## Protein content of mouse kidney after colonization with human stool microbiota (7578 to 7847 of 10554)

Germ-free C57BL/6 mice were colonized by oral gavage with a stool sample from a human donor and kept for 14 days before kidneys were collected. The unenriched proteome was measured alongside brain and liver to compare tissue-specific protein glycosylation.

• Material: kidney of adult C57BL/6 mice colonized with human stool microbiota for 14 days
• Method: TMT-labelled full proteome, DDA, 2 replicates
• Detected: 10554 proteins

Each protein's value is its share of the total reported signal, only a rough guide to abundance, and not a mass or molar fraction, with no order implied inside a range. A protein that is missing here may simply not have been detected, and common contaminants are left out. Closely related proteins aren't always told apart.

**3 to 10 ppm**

| gene | accession | protein name |
| --- | --- | --- |
| Abhd15 | Q5F2F2 | Protein ABHD15 |
| Acd | Q5EE38 | Adrenocortical dysplasia protein |
| Aebp1 | Q640N1 | Adipocyte enhancer-binding protein 1 |
| Alas2 | P08680 | 5-aminolevulinate synthase, erythroid-specific, mitochondrial |
| Alg14 | Q9D081 | UDP-N-acetylglucosamine transferase subunit ALG14 |
| Ambra1 | A2AH22 | Activating molecule in BECN1-regulated autophagy protein 1 |
| Ammecr1l | Q8JZZ6 | AMMECR1-like protein |
| Ankrd63 | A2ARS0 | Ankyrin repeat domain-containing protein 63 |
| Arl15 | Q8BGR6 | ADP-ribosylation factor-like protein 15 |
| Arl6ip4 | Q9JM93 | ADP-ribosylation factor-like protein 6-interacting protein 4 |
| Atosa | Q69ZK7 | Atos homolog protein A |
| Atp6ap2 | Q9CYN9 | Renin receptor |
| Azi2 | Q9QYP6 | 5-azacytidine-induced protein 2 |
| Bak1 | O08734 | Bcl-2 homologous antagonist/killer |
| Baz2a | Q91YE5 | Bromodomain adjacent to zinc finger domain protein 2A |
| Borcs7 | Q9CRC6 | BLOC-1-related complex subunit 7 |
| Bud23 | Q9CY21 | 18S rRNA (guanine-N(7))-methyltransferase |
| Ccdc160 | Q3UYG1 | Coiled-coil domain-containing protein 160 |
| Ccp110 | Q7TSH4 | Centriolar coiled-coil protein of 110 kDa |
| Cdc26 | Q99JP4 | Anaphase-promoting complex subunit CDC26 |
| Cebpa | P53566 | CCAAT/enhancer-binding protein alpha |
| Cep128 | Q8BI22 | Centrosomal protein of 128 kDa |
| Ces1b | D3Z5G7 | Carboxylic ester hydrolase |
| Cfap410 | Q8C6G1 | Cilia- and flagella-associated protein 410 |
| Chchd1 | Q9CQA6 | Small ribosomal subunit protein mS37 |
| Chrm4 | P32211 | Muscarinic acetylcholine receptor M4 |
| Cinp | Q9D0V8 | Cyclin-dependent kinase 2-interacting protein |
| Clasrp | Q8CFC7 | CLK4-associating serine/arginine rich protein |
| Cldnd1 | Q9CQX5 | Claudin domain-containing protein 1 |
| Clec2l | P0C7M9 | C-type lectin domain family 2 member L |
| Clic3 | Q9D7P7 | Chloride intracellular channel protein 3 |
| Cln5 | Q3UMW8 | Bis(monoacylglycero)phosphate synthase CLN5 |
| Cma1 | P21844 | Chymase |
| Cntn3 | Q07409 | Contactin-3 |
| Coa8 | Q9CQW7 | Cytochrome c oxidase assembly factor 8 |
| Coch | Q62507 | Cochlin |
| Coq2 | Q66JT7 | 4-hydroxybenzoate polyprenyltransferase, mitochondrial |
| Csdc2 | Q91YQ3 | Cold shock domain-containing protein C2 |
| Cspp1 | B2RX88 | Centrosome and spindle pole associated protein 1 |
| Ctdnep1 | Q3TP92 | CTD nuclear envelope phosphatase 1 |
| Cxxc5 | Q91WA4 | CXXC-type zinc finger protein 5 |
| Cybb | Q61093 | NADPH oxidase 2 |
| Cyp2j13 | Q3UNV4 | Cytochrome P450, family 2, subfamily j, polypeptide 13 |
| Dab1 | P97318 | Disabled homolog 1 |
| Dcx | O88809 | Neuronal migration protein doublecortin |
| Ddx55 | Q6ZPL9 | ATP-dependent RNA helicase DDX55 |
| Ddx59 | Q9DBN9 | Probable ATP-dependent RNA helicase DDX59 |
| Diras1 | Q91Z61 | GTP-binding protein Di-Ras1 |
| Dmac2 | Q9D7K5 | Distal membrane-arm assembly complex protein 2 |
| Dmbt1 | Q60997 | Scavenger receptor cysteine-rich domain-containing protein DMBT1 |
| Dnttip1 | Q99LB0 | Deoxynucleotidyltransferase terminal-interacting protein 1 |
| Dpcd | Q8BPA8 | Protein DPCD |
| Dus2 | Q9D7B1 | tRNA-dihydrouridine(20) synthase [NAD(P)+]-like |
| Dusp15 | Q8R4V2 | Dual specificity protein phosphatase 15 |
| Eif1ad | Q3THJ3 | Probable RNA-binding protein EIF1AD |
| Eif5a2 | Q8BGY2 | Eukaryotic translation initiation factor 5A-2 |
| Emx1 | Q04742 | Homeobox protein EMX1 |
| Ep300 | B2RWS6 | Histone acetyltransferase p300 |
| Epb41l4b | Q9JMC8 | Band 4.1-like protein 4B |
| Epha5 | Q60629 | Ephrin type-A receptor 5 |
| Ephb3 | P54754 | Ephrin type-B receptor 3 |
| Eps8l1 | Q8R5F8 | Epidermal growth factor receptor kinase substrate 8-like protein 1 |
| Ercc5 | P35689 | DNA excision repair protein ERCC-5 |
| Esrp1 | Q3US41 | Epithelial splicing regulatory protein 1 |
| Exosc3 | Q7TQK4 | Exosome complex component RRP40 |
| Exph5 | Q0VAV2 | Exophilin-5 |
| F11 | Q91Y47 | Coagulation factor XI |
| Faim | Q9WUD8 | Fas apoptotic inhibitory molecule 1 |
| Fam20c | Q5MJS3 | Extracellular serine/threonine protein kinase FAM20C |
| Fam234b | Q8BYI8 | Protein FAM234B |
| Fbh1 | Q8K2I9 | F-box DNA helicase 1 |
| Fbxl17 | Q9QZN1 | F-box/LRR-repeat protein 17 |
| Fcer1g | P20491 | High affinity immunoglobulin epsilon receptor subunit gamma |
| Fgf2 | P15655 | Fibroblast growth factor 2 |
| Fibcd1 | A2AV25 | Fibrinogen C domain-containing protein 1 |
| Flrt2 | Q8BLU0 | Leucine-rich repeat transmembrane protein FLRT2 |
| Flywch1 | Q8CI03 | FLYWCH-type zinc finger-containing protein 1 |
| Gabra3 | P26049 | Gamma-aminobutyric acid receptor subunit alpha-3 |
| Gan | Q8CA72 | Gigaxonin |
| Gfod2 | Q9CYH5 | Glucose-fructose oxidoreductase domain-containing protein 2 |
| Glra1 | Q64018 | Glycine receptor subunit alpha-1 |
| Gltpd2 | Q8K0R6 | Glycolipid transfer protein domain-containing protein 2 |
| Gorab | Q8BRM2 | RAB6-interacting golgin |
| Gp5 | O08742 | Platelet glycoprotein V |
| Gpc6 | Q9R087 | Glypican-6 |
| Gpr155 | A2AWR3 | Lysosomal cholesterol signaling protein |
| Grik5 | Q61626 | Glutamate receptor ionotropic, kainate 5 |
| Grm4 | Q68EF4 | Metabotropic glutamate receptor 4 |
| Grn | P28798 | Progranulin |
| Gspt2 | Q149F3 | Eukaryotic peptide chain release factor GTP-binding subunit ERF3B |
| Gtf2h1 | Q9DBA9 | General transcription factor IIH subunit 1 |
| Gtf2h3 | Q8VD76 | General transcription factor IIH subunit 3 |
| Hddc3 | Q9D114 | Guanosine-3',5'-bis(diphosphate) 3'-pyrophosphohydrolase MESH1 |
| Hikeshi | Q9DD02 | Protein Hikeshi |
| Hmbox1 | Q8BJA3 | Homeobox-containing protein 1 |
| Hmgxb4 | Q80Y32 | HMG box domain-containing 4 |
| Hopx | Q8R1H0 | Homeodomain-only protein |
| Ifrd2 | Q9D8U0 | Interferon-related developmental regulator 2 |
| Il1rapl1 | P59823 | Interleukin-1 receptor accessory protein-like 1 |
| Ing4 | Q8C0D7 | Inhibitor of growth protein 4 |
| Inpp5e | Q9JII1 | Phosphatidylinositol polyphosphate 5-phosphatase type IV |
| Ints14 | Q8R3P6 | Integrator complex subunit 14 |
| Isg20l2 | Q3U1G5 | Interferon-stimulated 20 kDa exonuclease-like 2 |
| Jchain | P01592 | Immunoglobulin J chain |
| Jmjd7 | P0C872 | Bifunctional peptidase and (3S)-lysyl hydroxylase Jmjd7 |
| Jpt1 | P97825 | Jupiter microtubule associated homolog 1 |
| Kbtbd2 | G3X9X1 | Kelch repeat and BTB domain-containing protein 2 |
| Kcnab3 | P97382 | Voltage-gated potassium channel subunit beta-3 |
| Kcnc1 | P15388 | Voltage-gated potassium channel KCNC1 |
| Kct2 | Q8K201 | Keratinocyte-associated transmembrane protein 2 |
| Kctd3 | Q8BFX3 | BTB/POZ domain-containing protein KCTD3 |
| Klhl42 | Q8BFQ9 | Kelch-like protein 42 |
| Lcn2 | P11672 | Neutrophil gelatinase-associated lipocalin |
| Lingo2 | Q3URE9 | Leucine-rich repeat and immunoglobulin-like domain-containing nogo receptor-interacting protein 2 |
| Lmbrd1 | Q8K0B2 | Lysosomal cobalamin transport escort protein LMBD1 |
| Lpcat2 | Q8BYI6 | Lysophosphatidylcholine acyltransferase 2 |
| Lpxn | Q99N69 | Leupaxin |
| Lrp4 | Q8VI56 | Low-density lipoprotein receptor-related protein 4 |
| Lrp6 | O88572 | Low-density lipoprotein receptor-related protein 6 |
| Lrrc14 | Q8VC16 | Leucine-rich repeat-containing protein 14 |
| Lrrc58 | Q3UGP9 | Leucine-rich repeat-containing protein 58 |
| Lrrtm2 | Q8BGA3 | Leucine-rich repeat transmembrane neuronal protein 2 |
| Lto1 | Q8CH62 | Protein LTO1 homolog |
| Mad2l1bp | Q9DCX1 | MAD2L1-binding protein |
| Mbtps1 | Q9WTZ2 | Membrane-bound transcription factor site-1 protease |
| Med6 | Q921D4 | Mediator of RNA polymerase II transcription subunit 6 |
| Med7 | Q9CZB6 | Mediator of RNA polymerase II transcription subunit 7 |
| Mettl22 | Q8R1C6 | Methyltransferase-like protein 22 |
| Micu2 | Q8CD10 | Calcium uptake protein 2, mitochondrial |
| Morf4l2 | Q9R0Q4 | Mortality factor 4-like protein 2 |
| Mphosph6 | Q9D1Q1 | M-phase phosphoprotein 6 |
| Mrm1 | Q99J25 | rRNA methyltransferase 1, mitochondrial |
| Mrm3 | Q5ND52 | rRNA methyltransferase 3, mitochondrial |
| Mup6 | A2AV72 | Major urinary protein 2 |
| Mvb12b | Q6KAU4 | Multivesicular body subunit 12B |
| Mxra8 | Q9DBV4 | Matrix remodeling-associated protein 8 |
| Myct1 | Q8R411 | Myc target protein 1 |
| Myl4 | P09541 | Myosin light chain 4 |
| Myzap | Q3UIJ9 | Myocardial zonula adherens protein |
| N4bp3 | Q8C7U1 | NEDD4-binding protein 3 |
| Napepld | Q8BH82 | N-acyl-phosphatidylethanolamine-hydrolyzing phospholipase D |
| Ncf2 | O70145 | Neutrophil cytosol factor 2 |
| Nde1 | Q9CZA6 | Nuclear distribution protein nudE homolog 1 |
| Nfkbib | Q60778 | NF-kappa-B inhibitor beta |
| Nfyb | P63139 | Nuclear transcription factor Y subunit beta |
| Notch1 | Q01705 | Neurogenic locus notch homolog protein 1 |
| Nr1d1 | Q3UV55 | Nuclear receptor subfamily 1 group D member 1 |
| Nr1h4 | Q60641 | Bile acid receptor |
| Nrip3 | Q9JJR9 | Nuclear receptor-interacting protein 3 |
| Nsmce2 | Q91VT1 | E3 SUMO-protein ligase NSE2 |
| Nudt18 | Q3U2V3 | 8-oxo-dGDP phosphatase NUDT18 |
| Nyap2 | Q8BM65 | Neuronal tyrosine-phosphorylated phosphoinositide-3-kinase adapter 2 |
| Obi1 | Q8K2Y0 | ORC ubiquitin ligase 1 |
| Olfm3 | P63056 | Noelin-3 |
| Opalin | Q7M750 | Opalin |
| P01675 | P01675 | Ig kappa chain V-VI region XRPC 44 |
| Pag1 | Q3U1F9 | Phosphoprotein associated with glycosphingolipid-enriched microdomains 1 |
| Pan3 | Q640Q5 | PAN2-PAN3 deadenylation complex subunit Pan3 |
| Pcp2 | P12660 | Purkinje cell protein 2 |
| Pdpn | Q62011 | Podoplanin |
| Phf20l1 | Q8CCJ9 | PHD finger protein 20-like protein 1 |
| Phlpp2 | Q8BXA7 | PH domain leucine-rich repeat-containing protein phosphatase 2 |
| Pigh | Q5M9N4 | Phosphatidylinositol N-acetylglucosaminyltransferase subunit H |
| Pigl | Q5SX19 | N-acetylglucosaminyl-phosphatidylinositol de-N-acetylase |
| Plaat3 | Q8R3U1 | Phospholipase A and acyltransferase 3 |
| Plin5 | Q8BVZ1 | Perilipin-5 |
| Plxna3 | P70208 | Plexin-A3 |
| Pnck | Q9QYK9 | Calcium/calmodulin-dependent protein kinase type 1B |
| Pnpla2 | Q8BJ56 | Patatin-like phospholipase domain-containing protein 2 |
| Podxl2 | Q8CAE9 | Podocalyxin-like protein 2 |
| Polr1d | P97304 | DNA-directed RNA polymerases I and III subunit RPAC2 |
| Polr1e | Q8K202 | DNA-directed RNA polymerase I subunit RPA49 |
| Prg4 | Q9JM99 | Proteoglycan 4 |
| Prkab2 | Q6PAM0 | 5'-AMP-activated protein kinase subunit beta-2 |
| Prkcq | Q02111 | Protein kinase C theta type |
| Prpf40b | Q80W14 | Pre-mRNA-processing factor 40 homolog B |
| Q8BGC1 | Q8BGC1 | UPF0489 protein C5orf22 homolog |
| Q8R3Y5 | Q8R3Y5 | Uncharacterized protein C19orf47 homolog |
| Q9CQ90 | Q9CQ90 | Uncharacterized protein C9orf85 homolog |
| Q9D7E4 | Q9D7E4 | UPF0449 protein C19orf25 homolog |
| Rab28 | Q99KL7 | Ras-related protein Rab-28 |
| Rabl2 | E9Q9D5 | Rab-like protein 2A |
| Rac2 | Q05144 | Ras-related C3 botulinum toxin substrate 2 |
| Raf1 | Q99N57 | RAF proto-oncogene serine/threonine-protein kinase |
| Rassf1 | Q99MK9 | Ras association domain-containing protein 1 |
| Rbm34 | Q8C5L7 | RNA-binding protein 34 |
| Rgs3 | Q9DC04 | Regulator of G-protein signaling 3 |
| Rin2 | Q9D684 | Ras and Rab interactor 2 |
| Ripk3 | Q9QZL0 | Receptor-interacting serine/threonine-protein kinase 3 |
| Rlim | Q9WTV7 | E3 ubiquitin-protein ligase RLIM |
| Rpp25l | Q99JH1 | Ribonuclease P protein subunit p25-like protein |
| Rsbn1l | D3Z0K6 | Round spermatid basic protein 1-like |
| Rundc1 | Q0VDN7 | RUN domain-containing protein 1 |
| Sanbr | Q68FF0 | SANT and BTB domain regulator of class switch recombination |
| Sap30l | Q5SQF8 | Histone deacetylase complex subunit SAP30L |
| Saysd1 | Q8K190 | SAYSvFN domain-containing protein 1 |
| Serinc3 | Q9QZI9 | Serine incorporator 3 |
| Serpini1 | O35684 | Neuroserpin |
| Sgsm3 | Q8VCZ6 | Small G protein signaling modulator 3 |
| Shd | O88834 | SH2 domain-containing adapter protein D |
| Shisa9 | Q9CZN4 | Protein shisa-9 |
| Shkbp1 | Q6P7W2 | SH3KBP1-binding protein 1 |
| Shroom1 | Q5SX79 | Protein Shroom1 |
| Sirt4 | Q8R216 | NAD-dependent protein lipoamidase sirtuin-4, mitochondrial |
| Slc26a11 | Q80ZD3 | Sodium-independent sulfate anion transporter |
| Slc41a3 | Q921R8 | Solute carrier family 41 member 3 |
| Slc66a2 | Q80XM9 | Solute carrier family 66 member 2 |
| Slc6a4 | Q60857 | Sodium-dependent serotonin transporter |
| Slc7a6os | Q7TPE5 | Probable RNA polymerase II nuclear localization protein SLC7A6OS |
| Smarcd3 | Q6P9Z1 | SWI/SNF-related matrix-associated actin-dependent regulator of chromatin subfamily D member 3 |
| Snx21 | Q3UR97 | Sorting nexin-21 |
| Snx32 | Q80ZJ7 | Sorting nexin-32 |
| Sphk1 | Q8CI15 | Sphingosine kinase 1 |
| Spout1 | Q3UHX9 | 28S rRNA (uridine-N(3))-methyltransferase |
| Stard4 | Q99JV5 | StAR-related lipid transfer protein 4 |
| Stk16 | O88697 | Serine/threonine-protein kinase 16 |
| Stox2 | Q499E5 | Storkhead-box protein 2 |
| Surf2 | P09926 | Surfeit locus protein 2 |
| Syde1 | Q9DBZ9 | Rho GTPase-activating protein SYDE1 |
| Tab2 | Q99K90 | TGF-beta-activated kinase 1 and MAP3K7-binding protein 2 |
| Tac1 | P41539 | Protachykinin-1 |
| Tada1 | Q99LM9 | Transcriptional adapter 1 |
| Taf10 | Q8K0H5 | Transcription initiation factor TFIID subunit 10 |
| Taf6l | Q8R2K4 | TAF6-like RNA polymerase II p300/CBP-associated factor-associated factor 65 kDa subunit 6L |
| Taf7 | Q9R1C0 | Transcription initiation factor TFIID subunit 7 |
| Taf9b | Q6NZA9 | Transcription initiation factor TFIID subunit 9B |
| Tank | P70347 | TRAF family member-associated NF-kappa-B activator |
| Tbc1d2 | B1AVH7 | TBC1 domain family member 2A |
| Tbc1d8 | Q9Z1A9 | TBC1 domain family member 8 |
| Tbc1d9 | Q3UYK3 | TBC1 domain family member 9 |
| Tgs1 | Q923W1 | Trimethylguanosine synthase |
| Thap12 | Q9CUX1 | 52 kDa repressor of the inhibitor of the protein kinase |
| Timm23 | Q9WTQ8 | Mitochondrial import inner membrane translocase subunit Tim23 |
| Tlk2 | O55047 | Serine/threonine-protein kinase tousled-like 2 |
| Tmem115 | Q9WUH1 | Transmembrane protein 115 |
| Tmem175 | Q9CXY1 | Endosomal/lysosomal proton channel TMEM175 |
| Tmem181a | A0A338P7C9 | Transmembrane protein 181A |
| Tmem230 | Q8CIB6 | Transmembrane protein 230 |
| Tmem254 | P0DN89 | Transmembrane protein 254 |
| Tmem63a | Q91YT8 | Mechanosensitive cation channel TMEM63A |
| Tmem82 | Q8R115 | Transmembrane protein 82 |
| Tor1b | Q9ER41 | Torsin-1B |
| Tpgs1 | Q99MS8 | Tubulin polyglutamylase complex subunit 1 |
| Tpst1 | O70281 | Protein-tyrosine sulfotransferase 1 |
| Treml1 | Q8K558 | Trem-like transcript 1 protein |
| Trim34b | K7N6K2 | E3 ubiquitin-protein ligase TRIM34B |
| Tspan4 | Q9DCK3 | Tetraspanin-4 |
| Ttll1 | Q91V51 | Polyglutamylase complex subunit TTLL1 |
| Tubgcp5 | Q8BKN5 | Gamma-tubulin complex component 5 |
| Ube2e3 | P52483 | Ubiquitin-conjugating enzyme E2 E3 |
| Ubiad1 | Q9DC60 | UbiA prenyltransferase domain-containing protein 1 |
| Unc5a | Q8K1S4 | Netrin receptor UNC5A |
| Uqcc6 | Q8BTC1 | Ubiquinol-cytochrome c reductase complex assembly factor 6 |
| Usf1 | Q61069 | Upstream stimulatory factor 1 |
| Utp25 | Q8BTT6 | U3 small nucleolar RNA-associated protein 25 homolog |
| Vav1 | P27870 | Proto-oncogene vav |
| Vmac | Q8BP01 | Vimentin-type intermediate filament-associated coiled-coil protein |
| Wdr17 | E9Q271 | WD repeat domain 17 |
| Wdr53 | Q9DB94 | WD repeat-containing protein 53 |
| Wdr70 | Q3TWF6 | WD repeat-containing protein 70 |
| Wdr89 | Q9D0R9 | WD repeat-containing protein 89 |
| Whamm | Q571B6 | WASP homolog-associated protein with actin, membranes and microtubules |
| Yif1b | Q9CX30 | Protein YIF1B |
| Yipf1 | Q91VU1 | Protein YIPF1 |
| Yipf3 | Q3UDR8 | Protein YIPF3 |
| Zcchc17 | Q9ESX4 | Zinc finger CCHC domain-containing protein 17 |
| Zfc3h1 | B2RT41 | Zinc finger, C3H1-type-containing |
| Zkscan3 | Q91VW9 | Zinc finger protein with KRAB and SCAN domains 3 |
| Znf219 | Q6IQX8 | Zinc finger protein 219 |
| Zrsr2-ps1 | Q64707 | U2 small nuclear ribonucleoprotein auxiliary factor 35 kDa subunit-related protein 2-like |